# Kdm2b Lysine-specific demethylase 2B in Mus musculus

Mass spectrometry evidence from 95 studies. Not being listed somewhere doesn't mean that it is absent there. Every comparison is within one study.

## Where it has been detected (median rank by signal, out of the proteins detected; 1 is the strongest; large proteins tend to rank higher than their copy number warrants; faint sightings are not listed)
small intestine  rank 64 of 5200 (1 study)
large intestine  rank 140 of 7300 (1 study)
stomach  rank 150 of 7100 (1 study)
subcutaneous white adipose tissue  rank 220 of 6100 (1 study)
gonadal adipose tissue  rank 260 of 6400 (1 study)
late 2-cell embryo  rank 350 of 5200 (2 studies, 340 to 360)
late 1-cell embryo  rank 380 of 5200 (2 studies, 360 to 410)
MII oocytes  rank 420 of 5200 (3 studies, 380 to 440)
4-cell embryo  rank 400 of 2000 (3 studies, 370 to 730)
8-cell embryo  rank 460 of 2400 (3 studies, 340 to 740)
morula  rank 630 of 3500 (2 studies, 420 to 840)
fetal liver HSPCs  rank 660 of 3800 (1 study)
Th17 cells  rank 1000 of 6000 (1 study)
full-grown oocytes  rank 760 of 3200 (2 studies, 620 to 900)
2-cell embryo  rank 600 of 1800 (2 studies, 440 to 750)
1-cell embryo  rank 630 of 2000 (2 studies, 500 to 760)
oocytes  rank 630 of 2000 (7 studies, 270 to 1500)
blastocyst  rank 940 of 4200 (3 studies, 700 to 2300)
activated CD4+ T cells  rank 1100 of 4600 (2 studies, 910 to 1300)
metaphase II oocytes  rank 690 of 1600 (1 study)
lymph node T cells  rank 2000 of 7000 (1 study)
germinal vesicle oocytes  rank 1500 of 3800 (2 studies, 670 to 2300)
oocytes and preimplantation embryos  rank 1300 of 2600 (1 study)
embryo  rank 2100 of 5400 (2 studies, 430 to 3800)
cerebellum  rank 2500 of 7000 (2 studies, 2500 to 2600)
Th2 cells  rank 2700 of 7200 (2 studies, 2300 to 3200)
mini-oocytes  rank 2600 of 6000 (1 study)
bone marrow inflammatory monocytes  rank 2800 of 6700 (1 study)
spleen  rank 3100 of 7800 (2 studies, 52 to 6200)
B cells  rank 3000 of 7000 (2 studies, 2000 to 4000)
embryonic stem cells  rank 2600 of 5100 (14 studies, middle half 2000 to 2900)
activated splenocytes  rank 2700 of 5000 (1 study)
spinal cord stem cell cultures  rank 3400 of 7700 (1 study)
activated B cells  rank 3400 of 7800 (2 studies)
pluripotent stem cells  rank 3400 of 7000 (1 study)
spermatogonia  rank 3200 of 5900 (2 studies, 2900 to 3500)
CD8+ T cells  rank 3700 of 6900 (4 studies, 1700 to 4800)
Hepa 1-6 cells  rank 4000 of 7800 (1 study)
CD4+ T cells  rank 4000 of 7200 (4 studies, 3300 to 4500)
blood progenitor cells  rank 4300 of 8300 (1 study)
T cells  rank 3600 of 5500 (2 studies, 2400 to 4800)
ML-1 cells  rank 4100 of 7100 (1 study)
cytotoxic T cells  rank 4000 of 6800 (2 studies, 3800 to 4300)
MutuDC cells  rank 4000 of 6400 (1 study)
NIH-3T3 cells  rank 4100 of 6800 (1 study)
bone marrow-derived macrophages  rank 4200 of 7000 (2 studies, 3400 to 5100)
CGR8 cells  rank 4200 of 6000 (1 study)
microglia  rank 4600 of 7000 (3 studies, 4100 to 4600)
spermatocytes  rank 4600 of 7000 (1 study)
embryo head  rank 4800 of 7400 (1 study)
Neuro-2a cells  rank 4800 of 7200 (2 studies, 4300 to 5300)
IMG microglial cells  rank 4900 of 7300 (1 study)
posterior presomitic mesoderm  rank 5100 of 7400 (1 study)
anterior presomitic mesoderm  rank 5200 of 7500 (1 study)
somites  rank 5200 of 7500 (1 study)
thymus  rank 5400 of 8000 (1 study)
testis  rank 6100 of 9600 (2 studies, 5600 to 6600)

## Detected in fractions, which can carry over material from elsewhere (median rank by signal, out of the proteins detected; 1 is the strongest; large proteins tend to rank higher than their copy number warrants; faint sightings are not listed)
embryonic stem cells, chromatin  rank 1000 of 6100 (2 studies, 550 to 1500)
embryonic stem cells, mitotic chromosomes  rank 860 of 3100 (1 study)
pluripotent stem cells, chromatin  rank 1300 of 5600 (1 study)

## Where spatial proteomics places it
nuclear chromatin  E14TG2a cells
chromatin  E14TG2a cells

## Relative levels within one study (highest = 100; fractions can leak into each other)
lung 100, spleen 93, bone marrow 83, small intestine 71, down to heart 26
fractions of neural stem cells: nucleus 100, whole 22, cytosol 21

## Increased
anti-CD40 + IL-4 (40 h) vs naive — B cells purified from lymph nodes of adult C57BL/6 mice — 1.7× (n=3)
anti-IgM (40 h) vs naive — B cells purified from lymph nodes of adult C57BL/6 mice — 2.3× (n=3)
anti-IgM + anti-CD40 (40 h) vs naive — B cells purified from lymph nodes of adult C57BL/6 mice — 2.6× (n=3)
anti-IgM + anti-CD40 + IL-4 (40 h) vs naive — B cells purified from lymph nodes of adult C57BL/6 mice — 2.7× (n=3)
anti-IgM + IL-4 (40 h) vs naive — B cells purified from lymph nodes of adult C57BL/6 mice — 2.4× (n=3)
PD184352 (2 uM) vs no inhibitor, both GP33-stimulated for 24 h — CD8 T cells sorted from lymph nodes of P14 TCR-transgenic mice after in vitro peptide stimulation — 1.6× (n=3)
CYLD-deficient vs wild-type, day 3 of reprogramming — mouse embryonic fibroblasts and early iPSC colonies during reprogramming with Yamanaka factors — 1.7× (n=3)
CYLD-deficient vs wild-type, day 4 of reprogramming — mouse embryonic fibroblasts and early iPSC colonies during reprogramming with Yamanaka factors — 3.7× (n=3)
day 3 vs day 0 of reprogramming, CYLD-deficient — mouse embryonic fibroblasts and early iPSC colonies during reprogramming with Yamanaka factors — 1.6× (n=3)
24 h of epiblast-like cell induction vs untreated — mouse embryonic stem cells (E14TG2a) differentiated towards epiblast-like cells — 3.9× (n=4)
2iL to serum/LIF for 1 day vs 2iL — mouse E14Tg2a embryonic stem cells — 2.1× (n=3)
2i + LIF medium vs serum + LIF medium — chromatin purified by SPACE from 46C mouse embryonic stem cells — 1.9× (n=2)
2i + LIF medium vs serum + LIF medium — 46C mouse embryonic stem cells — 2× (n=2)
postnatal day 10 vs day 5 — oocytes isolated from mouse ovaries — 2.2× (n=6)
postnatal day 15 vs day 10 — oocytes isolated from mouse ovaries — 3.9× (n=6)

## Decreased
MYCi361 vs untreated, both activated — primary B cells from mouse lymph nodes — 1.5× (n=3)
TLR9 ligand added vs none, in wild-type B cells stimulated with anti-IgM and anti-CD40 — splenic CD23+ B cells from mice, purified and stimulated in vitro — 1.4× (n=4)
TLR9 ligand added vs none, in Rock1 knockout B cells stimulated with anti-IgM and anti-CD40 — splenic CD23+ B cells from mice, purified and stimulated in vitro — 1.6× (n=4)
blastocyst vs full-grown oocyte — blastocysts from C57BL/6J female x PWK/PhJ male mice, cultured in vitro from 8-cell embryos vs full-grown oocytes of C57BL/6J female mice — 12× (n=2)
Compound 27 Elovl1 inhibitor (7 days) vs vehicle — membrane fraction of bone marrow cells from INR leukemic mice co-cultured with bone marrow endothelial cells — 2.5× (n=3)
serum/LIF steady state vs 2iL ground state — mouse E14Tg2a embryonic stem cells — 2.1× (n=3)
epiblast-like stem cells (72 h) vs 2iL ground state — mouse E14Tg2a embryonic stem cells — 3.1× (n=3)
2iL to serum/LIF for 3 days vs 2iL — mouse E14Tg2a embryonic stem cells — 1.8× (n=3)
2iL to serum/LIF for 7 days vs 2iL — mouse E14Tg2a embryonic stem cells — 3.1× (n=3)
IL-4 and IL-33 vs untreated — cultured primary mouse mast cells — 1.6× (n=4)
IgE, IL-4 and IL-33 vs untreated — cultured primary mouse mast cells — 2.2× (n=4)
4F mini-oocytes (day 21) vs in vivo fully grown oocytes — oocyte-like cells (mini-oocytes) induced in culture from mouse embryonic stem cells vs fully grown oocytes collected from ovaries of mice — 6.3× (n=3)
8F mini-oocytes (day 21) vs in vivo fully grown oocytes — oocyte-like cells (mini-oocytes) induced in culture from mouse embryonic stem cells vs fully grown oocytes collected from ovaries of mice — 5× (n=3)
Padi6 homozygous knockout vs Padi6 heterozygous — germinal vesicle oocytes of Padi6 mutant mice — 1.5× (n=3)
postnatal day 5 vs day 2 — oocytes isolated from mouse ovaries — 3.3× (n=6)
imiquimod with vehicle gel vs vehicle gel only — back skin of adult mice — 1.6× (n=6)
early pachytene vs zygotene spermatocytes — sorted male germ cells from mouse testis — 1.5× (n=3)

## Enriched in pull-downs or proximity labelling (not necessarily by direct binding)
C15-TurboID proximity labeling vs 802-TurboID control — streptavidin pull-downs from mouse cells expressing ectromelia virus C15 protein constructs — 2× (n=5)
TAF3 reader-BASU pull-down vs nuclear BASU alone — streptavidin pull-downs of nuclear lysates from mouse embryonic stem cells expressing BASU-tagged constructs — quantified only in TAF3 reader (n=4)
flow-sorted mitotic chromosomes vs mitotic lysate pellet — mitotic lysate pellet of metaphase-arrested mouse E14Tg2a embryonic stem cells — 4.4× (n=3)
Flag-SUZ12-L pull-down vs untagged Suz12 knockout — anti-FLAG pull-downs from nuclear extracts of mouse embryonic stem cells — quantified only in SUZ12-L rescue (n=3)
Flag-SUZ12-S pull-down vs untagged Suz12 knockout — anti-FLAG pull-downs from nuclear extracts of mouse embryonic stem cells — quantified only in SUZ12-S rescue (n=3)

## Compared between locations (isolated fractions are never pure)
nucleus vs whole cell input — mouse neural stem cells — 4.7× higher (n=4)
nucleus vs cytosol — mouse neural stem cells — 4.8× higher (n=4)

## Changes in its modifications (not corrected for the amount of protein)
S421 phosphorylation (Q6P1G2): JAK2 V617F vs wild-type JAK2, both untreated — mouse Ba/F3 pro-B cells expressing JAK2 — quantified only in V617F untreated (n=4)
S421 phosphorylation (Q6P1G2): ruxolitinib and EPO vs EPO alone, wild-type JAK2 — mouse Ba/F3 pro-B cells expressing JAK2 — quantified only in WT RUX+EPO (n=4)
S447 phosphorylation (Q6P1G2): Ybx1 shRNA knockdown vs non-targeting shRNA — mouse Ba/F3 pro-B cells expressing JAK2 V617F — 1.8× lower (n=4)
S453 phosphorylation (Q6P1G2): 72 h of epiblast-like cell induction vs untreated — mouse embryonic stem cells (E14TG2a) differentiated towards epiblast-like cells — quantified only in 72 h (n=4)
S470 phosphorylation (Q6P1G2): 72 h of epiblast-like cell induction vs untreated — mouse embryonic stem cells (E14TG2a) differentiated towards epiblast-like cells — quantified only in 72 h (n=4)
S751 phosphorylation (Q6P1G2): pilocarpine-induced status epilepticus vs mock treatment, both 4 h after, diazepam given to both — hippocampus of adult male C57BL/6N mice — 6.1× higher (n=4)
S768 phosphorylation (Q6P1G2): pilocarpine-induced status epilepticus vs mock treatment, both 4 h after, diazepam given to both — hippocampus of adult male C57BL/6N mice — 2× higher (n=4)
S887 phosphorylation (Q6P1G2): 24 h of epiblast-like cell induction vs untreated — mouse embryonic stem cells (E14TG2a) differentiated towards epiblast-like cells — 2.6× higher (n=4)
S887 phosphorylation (Q6P1G2): 72 h of epiblast-like cell induction vs untreated — mouse embryonic stem cells (E14TG2a) differentiated towards epiblast-like cells — 4.5× lower (n=4)
S948 phosphorylation (Q6P1G2): dexamethasone vs untreated, both unstimulated — mouse 3T3-L1 adipocytes differentiated in culture — 1.9× lower (n=4)
S948 phosphorylation (Q6P1G2): 24 h of epiblast-like cell induction vs untreated — mouse embryonic stem cells (E14TG2a) differentiated towards epiblast-like cells — 3.1× higher (n=4)
S952 phosphorylation (Q6P1G2): chronic insulin vs untreated, both insulin-stimulated — mouse 3T3-L1 adipocytes differentiated in culture — 1.6× lower (n=4)
S952 phosphorylation (Q6P1G2): dexamethasone vs untreated, both unstimulated — mouse 3T3-L1 adipocytes differentiated in culture — 1.9× lower (n=4)
S952 phosphorylation (Q6P1G2): 24 h of epiblast-like cell induction vs untreated — mouse embryonic stem cells (E14TG2a) differentiated towards epiblast-like cells — 3.9× higher (n=4)
S984 phosphorylation (Q6P1G2): 24 h of epiblast-like cell induction vs untreated — mouse embryonic stem cells (E14TG2a) differentiated towards epiblast-like cells — 3.5× higher (n=4)
S991 phosphorylation (Q6P1G2): 24 h of epiblast-like cell induction vs untreated — mouse embryonic stem cells (E14TG2a) differentiated towards epiblast-like cells — 3.8× higher (n=4)
S991 phosphorylation (Q6P1G2): 32 °C vs 37 °C, both in 350 mOsm/l medium — quiescent primary lung fibroblasts from mice, grown to confluence in culture — 1.3× lower (n=2)
T420 phosphorylation (Q6P1G2): JAK2 V617F vs wild-type JAK2, both untreated — mouse Ba/F3 pro-B cells expressing JAK2 — quantified only in V617F untreated (n=4)
T466 phosphorylation (Q6P1G2): 72 h of epiblast-like cell induction vs untreated — mouse embryonic stem cells (E14TG2a) differentiated towards epiblast-like cells — quantified only in 72 h (n=4)
T468 and/or S470 phosphorylation (Q6P1G2): Ybx1 shRNA knockdown vs non-targeting shRNA — mouse Ba/F3 pro-B cells expressing JAK2 V617F — quantified only in shNT control (n=4)